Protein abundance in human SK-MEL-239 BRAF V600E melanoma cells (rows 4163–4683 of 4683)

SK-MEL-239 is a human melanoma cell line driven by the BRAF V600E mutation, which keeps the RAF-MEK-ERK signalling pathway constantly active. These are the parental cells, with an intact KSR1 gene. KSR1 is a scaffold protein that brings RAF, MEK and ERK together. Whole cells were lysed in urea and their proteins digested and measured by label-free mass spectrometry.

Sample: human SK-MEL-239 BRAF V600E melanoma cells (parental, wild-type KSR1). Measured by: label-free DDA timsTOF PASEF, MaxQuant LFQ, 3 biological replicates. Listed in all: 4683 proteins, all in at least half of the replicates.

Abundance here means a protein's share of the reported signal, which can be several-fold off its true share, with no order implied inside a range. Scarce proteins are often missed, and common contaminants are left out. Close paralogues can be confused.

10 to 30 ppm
gene	accession
ABR	Q12979
ACAD8	Q9UKU7
ACP2	P11117
ACTR8	Q9H981
AIFM2	Q9BRQ8
AKT2	P31751
AKTIP	Q9H8T0
AMPH	P49418
ANAPC10	Q9UM13
ANKRD44	Q8N8A2
APOBEC3B	Q9UH17
APOBEC3C	Q9NRW3
APPL2	Q8NEU8
ARFGEF1	Q9Y6D6
ARHGEF11	O15085
ARID2	Q68CP9
ARK2N	Q96B23
ASCC3	Q8N3C0
ATG16L1	Q676U5
ATN1	P54259
ATP6V0D2	Q8N8Y2
ATRX	P46100
AVL9	Q8NBF6
BARGIN	Q6ZT62
BCL7B/BCL7A/BCL7C	Q9BQE9
BID	P55957
BNIP2	Q12982
BRCC3	P46736
BUB1B	O60566
C17orf75	Q9HAS0
C1orf52	Q8N6N3
CABIN1	Q9Y6J0
CACUL1	Q86Y37
CAMK2B/CAMK2G	Q13554
CAMLG	P49069
CASP7	P55210
CAVIN1	Q6NZI2
CCDC9	Q9Y3X0
CCNK	O75909
CDKN2AIP	Q9NXV6
CENPU	Q71F23
CEP43	O95684
CEP76	Q8TAP6
CHD3	Q12873
CHKA	P35790
CHRAC1	Q9NRG0
CIAO2A	Q9H5X1
CIZ1	Q9ULV3
CLSPN	Q9HAW4
CLYBL	Q8N0X4
COMMD5	Q9GZQ3
COQ5	Q5HYK3
COX19	Q49B96
CPNE8	Q86YQ8
CPT1A	P50416
CRTC3	Q6UUV7
CSNK1D/CSNK1E	P48730
CUSTOS	Q96C57
DHCR7	Q9UBM7
DHRS4	Q9BTZ2
DHX32	Q7L7V1
DPH5	Q9H2P9
DSN1	Q9H410
DUSP4	Q13115
ECD	O95905
EGLN1	Q9GZT9
ESCO2	Q56NI9
ETFDH	Q16134
EXOC5	O00471
EXTL2	Q9UBQ6
F11R	Q9Y624
FAIM	Q9NVQ4
FAM118A	Q9NWS6
FAM118B	Q9BPY3
FAM120C	Q9NX05
FASTKD2	Q9NYY8
FBXL12	Q9NXK8
FBXL18	Q96ME1
FCHO2	Q0JRZ9
FDX1	P10109
FER	P16591
FIGNL1	Q6PIW4
FKBP14	Q9NWM8
FOXJ3	Q9UPW0
FRA10AC1	Q70Z53
GAB2	Q9UQC2
GDAP1	Q8TB36
GMEB1	Q9Y692
GNAI1	P63096
GNE	Q9Y223
GNPTAB	Q3T906
GNPTG	Q9UJJ9
GOLGA1	Q92805
GPAT3	Q53EU6
GPN1	Q9HCN4
GPN3	Q9UHW5
GRB10	Q13322
GRK6	P43250
GSDMD	P57764
GTF2H4	Q92759
GUF1	Q8N442
GXYLT1	Q4G148
H6PD	O95479
HABP4	Q5JVS0
HARS2	P49590
HAUS7	Q99871
HMG20B	Q9P0W2
HNMT	P50135
HSPA2	P54652
ICAM1	P05362
INIP	Q9NRY2
INTS2	Q9H0H0
INTS6	Q9UL03
IP6K1	Q92551
ITGA7	Q13683
ITGB5	P18084
ITPR1	Q14643
ITSN2	Q9NZM3
KAT8	Q9H7Z6
KDM4B	O94953
KHDC4	Q7Z7F0
KIF3A	Q9Y496
LENG8	Q96PV6
LMO7	Q8WWI1
LPCAT1	Q8NF37
LRCH1	Q9Y2L9
LRP1	Q07954
MACO1	Q8N5G2
MAEA	Q7L5Y9
MAP3K20	Q9NYL2
MAPT	P10636
MBLAC2	Q68D91
MBOAT7	Q96N66
MED9	Q9NWA0
MIA2	Q96PC5
MIB1	Q86YT6
MIEN1	Q9BRT3
MITD1	Q8WV92
MKLN1	Q9UL63
MMAB	Q96EY8
MOCS3	O95396
MPP1	Q00013
MRM3	Q9HC36
MRPL33	O75394
MRPL54	Q6P161
MSH3	P20585
MTRES1	Q9P0P8
NAP1L5	Q96NT1
NAT14	Q8WUY8
NCBP3	Q53F19
NDUFS4	O43181
NEPRO	Q6NW34
NFX1	Q12986
NGFR	P08138
NKTR	P30414
NSMCE4A	Q9NXX6
NUMB	P49757
ODR4	Q5SWX8
OGFOD3	Q6PK18
OSGEPL1	Q9H4B0
PANX1	Q96RD7
PARS2	Q7L3T8
PAXIP1	Q6ZW49
PCYOX1L	Q8NBM8
PDCD4	Q53EL6
PDE8A	O60658
PDK1	Q15118
PEG10	Q86TG7
PHACTR4	Q8IZ21
PHF3	Q92576
PHIP	Q8WWQ0
PHYH	O14832
PIK3CB	P42338
PIK3R2	O00459
PIP4P2	Q8N4L2
PIP5K1A	Q99755
PLK1	P53350
PLS1	Q14651
PMF1	Q6P1K2
POGLUT2	Q6UW63
POLE2	P56282
POLR1E	Q9GZS1
POLR1F	Q3B726
POLR1G	O15446
POLR3G	O15318
POLRMT	O00411
POMGNT1	Q8WZA1
PPIL2	Q13356
PPP4R3A	Q6IN85
PRMT7	Q9NVM4
PUDP	Q08623
RAB3IL1	Q8TBN0
RAB43	Q86YS6
RAB6B	Q9NRW1
RAD1	O60671
RASA1	P20936
RASA2	Q15283
RASAL2	Q9UJF2
RBM33	Q96EV2
RHOT1	Q8IXI2
RICTOR	Q6R327
RMND1	Q9NWS8
RNASEH2C	Q8TDP1
RNF214	Q8ND24
RPP40	O75818
RPS6KB2	Q9UBS0
RPUSD2	Q8IZ73
RRP7A	Q9Y3A4
RWDD4	Q6NW29
SAMHD1	Q9Y3Z3
SARM1	Q6SZW1
SEC14L2	O76054
SECISBP2L	Q93073
SEMA6A	Q9H2E6
SEPTIN4	O43236
SKA2	Q8WVK7
SLC23A2	Q9UGH3
SLC35B2	Q8TB61
SLC39A14	Q15043
SLU7	O95391
SMAP1	Q8IYB5
SNUPN	O95149
SOS1	Q07889
SOX13	Q9UN79
SPDL1	Q96EA4
SPNS1	Q9H2V7
SPTLC2	O15270
SS18L1	O75177
SSH3	Q8TE77
ST3GAL4	Q11206
STXBP3	O00186
SUMF1	Q8NBK3
SUPV3L1	Q8IYB8
SURF2	Q15527
SYNJ1	O43426
TADA3	O75528
TAOK1	Q7L7X3
TARBP2	Q15633
TASOR	Q9UK61
TBC1D17	Q9HA65
TBC1D22A	Q8WUA7
TBC1D23	Q9NUY8
TBC1D2B	Q9UPU7
TBC1D4	O60343
TCF20	Q9UGU0
TIMM29	Q9BSF4
TMED3	Q9Y3Q3
TMEM9B	Q9NQ34
TOP3B	O95985
TRAK2	O60296
TRAPPC11	Q7Z392
TRAPPC6B	Q86SZ2
TRIM27	P14373
TRIM4	Q9C037
TRMT13	Q9NUP7
TXN2	Q99757
UBP1	Q9NZI7
UBR1	Q8IWV7
UCK1	Q9HA47
UEVLD	Q8IX04
UIMC1	Q96RL1
UNG	P13051
UQCR10	Q9UDW1
URI1	O94763
USP1	O94782
USP13	Q92995
USP33	Q8TEY7
UXS1	Q8NBZ7
WASHC2A	Q641Q2
WDR48	Q8TAF3
WDR7	Q9Y4E6
ZBTB21	Q9ULJ3
ZCRB1	Q8TBF4
ZDHHC3	Q9NYG2
ZFP36L2	P47974
ZKSCAN1	P17029
ZMYND11	Q15326
ZNF148	Q9UQR1
ZNF281	Q9Y2X9
ZNF346	Q9UL40
ZNF362	Q5T0B9
ZNF592	Q92610
ZNF598	Q86UK7
ZNF622	Q969S3
ZNF703/ZNF503	Q9H7S9
ZNF800	Q2TB10

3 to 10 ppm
symbol	accession
ABCB6	Q9NP58
ABL2/ABL1	P42684
ABRAXAS2	Q15018
ADO	Q96SZ5
ADPRH	P54922
AFTPH	Q6ULP2
AKAP17A	Q02040
ALG13	Q9NP73
AMFR	Q9UKV5
AMPD2	Q01433
ANKIB1	Q9P2G1
ANKRD16	Q6P6B7
ANKRD50	Q9ULJ7
ANKRD54	Q6NXT1
AP1S1	P61966
APOD	P05090
ARB2A	Q8WUF8
ARHGAP18	Q8N392
ARHGAP5	Q13017
ARMC9	Q7Z3E5
ARSB	P15848
ASAP2	O43150
ASL	P04424
ATE1	O95260
ATF7IP	Q6VMQ6
ATXN3	P54252
BCAS3	Q9H6U6
BCKDK	O14874
BECN1	Q14457
BHLHE41	Q9C0J9
BNIP3L	O60238
BORCS6	Q96GS4
BPTF	Q12830
BRAP	Q7Z569
BRD7	Q9NPI1
BTN2A1	Q7KYR7
CAPN7	Q9Y6W3
CCNL1	Q9UK58
CDKN2A	P42771
CENPV	Q7Z7K6
CHCHD5	Q9BSY4
CHD5	Q8TDI0
CHD8	Q9HCK8
CHEK1	O14757
CINP	Q9BW66
CKAP2L	Q8IYA6
CNOT11	Q9UKZ1
COQ8B	Q96D53
CPD	O75976
CSNK1G3/CSNK1G2	Q9Y6M4
CTDSP1	Q9GZU7
CYB5R4	Q7L1T6
DAAM2	Q86T65
DCP1B	Q8IZD4
DCP2	Q8IU60
DGCR8	Q8WYQ5
DHRS1	Q96LJ7
DNAJB14	Q8TBM8
DNAJC5	Q9H3Z4
DONSON	Q9NYP3
DSTYK	Q6XUX3
DVL2	O14641
EAPP	Q56P03
ECT2	Q9H8V3
EHD2	Q9NZN4
EI24	O14681
ENDOD1	O94919
ENTPD6	O75354
ERMP1	Q7Z2K6
EYA4	O95677
FAM76A	Q8TAV0
FAM76B	Q5HYJ3
FBH1	Q8NFZ0
FLYWCH2	Q96CP2
FMNL3	Q8IVF7
FOCAD	Q5VW36
FRMD4A	Q9P2Q2
FSD1	Q9BTV5
GABPB1	Q06547
GLCE	O94923
GMEB2	Q9UKD1
GNAQ	P50148
GPALPP1	Q8IXQ4
GPS2	Q13227
GTF2H3	Q13889
HERC4	Q5GLZ8
HJURP	Q8NCD3
HOOK2	Q96ED9
HPS3	Q969F9
HPS5	Q9UPZ3
HYCC1	Q9BYI3
IBA57	Q5T440
IFI35	P80217
IMPACT	Q9P2X3
INTS4	Q96HW7
IRAK4	Q9NWZ3
JAG1	P78504
KATNB1	Q9BVA0
KCTD18	Q6PI47
KCTD3	Q9Y597
KDM3A	Q9Y4C1
KEAP1	Q14145
KIAA2013	Q8IYS2
KIF14	Q15058
KIF16B	Q96L93
KLHL7	Q8IXQ5
KXD1	Q9BQD3
LAGE3	Q14657
LLGL1	Q15334
LRRC8A	Q8IWT6
MAP3K6	O95382
MAP3K7	O43318
MARK3	P27448
MED14	O60244
MED17	Q9NVC6
MED21	Q13503
MED22	Q15528
METTL1	Q9UBP6
METTL15/METTL15P1	A6NJ78
MGRN1	O60291
MICALL1	Q8N3F8
MID1IP1	Q9NPA3
MMACHC	Q9Y4U1
MTIF3	Q9H2K0
MTM1	Q13496
MTMR12	Q9C0I1
MTMR2	Q13614
MTX3	Q5HYI7
MUL1	Q969V5
MYO10	Q9HD67
NAA35	Q5VZE5
NAV1	Q8NEY1
NBAS	A2RRP1
NCOA7	Q8NI08
NFKBIB	Q15653
NFXL1	Q6ZNB6
NOS1AP	O75052
NOTCH2	Q04721
NSMCE1	Q8WV22
NSMCE2	Q96MF7
NSUN4	Q96CB9
NUBPL	Q8TB37
NUDT8	Q8WV74
NVL	O15381
OMA1	Q96E52
ORC5	O43913
PACS1	Q6VY07
PACSIN3	Q9UKS6
PARP4	Q9UKK3
PBX2/PBX1/PBX3/…	P40425
PBXIP1	Q96AQ6
PIK3CA	P42336
PLAUR	Q03405
PLD3	Q8IV08
PLEKHF2	Q9H8W4
PNPLA8	Q9NP80
POFUT2	Q9Y2G5
POLD3	Q15054
POLG	P54098
PPM1E	Q8WY54
PPOX	P50336
PRAF2	O60831
PRKAG1	P54619
PRMT3	O60678
PTBP2	Q9UKA9
PTP4A1	Q93096
RAD51AP1	Q96B01
RAD54L2	Q9Y4B4
RAPGEF6	Q8TEU7
RASSF3	Q86WH2
RASSF8	Q8NHQ8
RBM6	P78332
RCOR3	Q9P2K3
RGS20	O76081
RIOK2	Q9BVS4
RNF11	Q9Y3C5
RNF213	Q63HN8
RREB1	Q92766
RUSF1	Q96GQ5
SASS6	Q6UVJ0
SCLY	Q96I15
SH3GLB2	Q9NR46
SIPA1L1	O43166
SIRT5	Q9NXA8
SLC12A4	Q9UP95
SLC2A14/SLC2A3	Q8TDB8
SLC35A4	L0R6Q1
SMYD5	Q6GMV2
SNTB1	Q13884
SP100	P23497
SPECC1	Q5M775
SPRYD4	Q8WW59
ST7	Q9NRC1
STBD1	O95210
STK3	Q13188
STOML1	Q9UBI4
SUDS3	Q9H7L9
SYTL2	Q9HCH5
TAB2	Q9NYJ8
TAOK3	Q9H2K8
TARS2	Q9BW92
TBC1D10A	Q9BXI6
TCIRG1	Q13488
TDRD3	Q9H7E2
TENT4B	Q8NDF8
TERF2	Q15554
TFDP1	Q14186
TJP2	Q9UDY2
TLK2	Q86UE8
TMEM126A	Q9H061
TMEM161A	Q9NX61
TRAPPC10	P48553
TRAPPC5	Q8IUR0
TRIAP1	O43715
TRIM32	Q13049
TRIM38	O00635
TRIM47	Q96LD4
TRIT1	Q9H3H1
TRMT10A	Q8TBZ6
TTC27	Q6P3X3
TTC5	Q8N0Z6
TYK2	P29597
UBAC2	Q8NBM4
UBASH3B	Q8TF42
UCKL1	Q9NWZ5
UGGT2	Q9NYU1
URB2	Q14146
VIPAS39	Q9H9C1
VPS26B	Q4G0F5
VPS39	Q96JC1
WBP2	Q969T9
WDR41	Q9HAD4
ZFAND1	Q8TCF1
ZMYM4	Q5VZL5
ZSWIM8	A7E2V4